# Homoserine dehydrogenase (hom6) in Schizosaccharomyces pombe

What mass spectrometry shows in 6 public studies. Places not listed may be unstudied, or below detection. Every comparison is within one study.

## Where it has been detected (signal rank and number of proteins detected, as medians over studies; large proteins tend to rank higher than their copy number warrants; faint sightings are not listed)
- cultured cells; #150 of 1800 (4 studies, 130 to 200)

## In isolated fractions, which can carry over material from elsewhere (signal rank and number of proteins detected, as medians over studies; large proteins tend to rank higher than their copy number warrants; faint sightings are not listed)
- cultured cells, culture medium; #310 of 2800 (1 study)

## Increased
- phosphate starvation for 12 h vs phosphate-replete medium [culture medium of Schizosaccharomyces pombe cells grown in defined synthetic medium for 12 h]: 3.7x (n=3)

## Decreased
- phosphate-free medium for 8 h vs before starvation [Schizosaccharomyces pombe whole-cell lysates]: 1.4x
- phosphate-free medium for 12 h vs before starvation [Schizosaccharomyces pombe whole-cell lysates]: 1.6x
- phosphate-free medium for 24 h vs before starvation [Schizosaccharomyces pombe whole-cell lysates]: 2.1x